**nrdB, Ribonucleoside-diphosphate reductase subunit beta, Pseudomonas aeruginosa [Q9I4I2]**

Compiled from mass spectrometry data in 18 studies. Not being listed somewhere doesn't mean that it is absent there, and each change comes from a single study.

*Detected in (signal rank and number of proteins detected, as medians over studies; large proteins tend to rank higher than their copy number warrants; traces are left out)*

• cultured cells (Pseudomonas aeruginosa with Pseudomonas phage WCHPA-P1) | #80 of 3400 (1 study)
• cultured cells (Pseudomonas aeruginosa with Pseudomonas phage phiKZ) | #180 of 3000 (2 studies, 130 to 230)
• intracellular in epithelial cells (Pseudomonas aeruginosa with Homo sapiens) | #280 of 4200 (1 study)
• cultured cells | #370 of 2800 (12 studies, middle half 230 to 660)

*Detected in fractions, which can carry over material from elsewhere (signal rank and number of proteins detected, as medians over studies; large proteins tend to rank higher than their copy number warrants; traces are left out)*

• cultured cells, cell surface | #75 of 930 (1 study)
• cultured cells, soluble fraction | #170 of 2200 (1 study)
• cultured cells, extracellular vesicles | #500 of 1800 (1 study)

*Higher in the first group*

• oxaborole-resistant mutant 5 vs wild type — Pseudomonas aeruginosa cultured in LB medium to early stationary phase — 1.9× (n=4)
• oxaborole-resistant mutant 7 vs wild type — Pseudomonas aeruginosa cultured in LB medium to early stationary phase — 1.8× (n=4)
• oxaborole-resistant mutant 10 vs wild type — Pseudomonas aeruginosa cultured in LB medium to early stationary phase — 2.6× (n=4)
• oxaborole-resistant mutant 11 vs wild type — Pseudomonas aeruginosa cultured in LB medium to early stationary phase — 2.4× (n=4)
• nutrient-replete growth vs 48 h nitrogen starvation — Pseudomonas aeruginosa UCBPP-PA14 cells in MOPS minimal medium — 43× (n=4)

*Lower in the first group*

• 10 µM D3 vs DMSO — Pseudomonas aeruginosa PAO1 cells — 1.6× (n=4)

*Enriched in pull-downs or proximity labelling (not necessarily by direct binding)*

• heme probe IW02 vs DMSO — probe-labelled, biotin-enriched proteins from Pseudomonas aeruginosa PAO1 cells — 2.1× (n=4)